## Dntt, DNA nucleotidylexotransferase in Mus musculus [P09838]

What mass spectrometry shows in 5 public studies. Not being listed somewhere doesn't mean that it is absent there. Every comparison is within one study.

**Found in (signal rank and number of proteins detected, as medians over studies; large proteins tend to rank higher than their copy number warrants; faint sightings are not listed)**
- thymus [rank 870 of 7800 (3 studies, 710 to 1500)]
- T cells [rank 1100 of 6100 (1 study)]
- bone marrow pro/pre-B cells [rank 2000 of 4200 (1 study)]

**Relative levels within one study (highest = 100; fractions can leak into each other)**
- thymus 100

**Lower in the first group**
- sorted CD45-intermediate B220-intermediate IgM-negative pro- and pre-B cell precursors from bone marrow of mice; leukemia with heterozygous mutant IL7R vs control pro/pre-B cells: quantified only in control pro/pre-B (n=3)
- sorted CD45-intermediate B220-intermediate IgM-negative pro- and pre-B cell precursors from bone marrow of mice; leukemia with homozygous mutant IL7R vs control pro/pre-B cells: quantified only in control pro/pre-B (n=3)

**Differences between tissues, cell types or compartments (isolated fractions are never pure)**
- Mus musculus; thymus vs spleen: quantified only in thymus (n=3)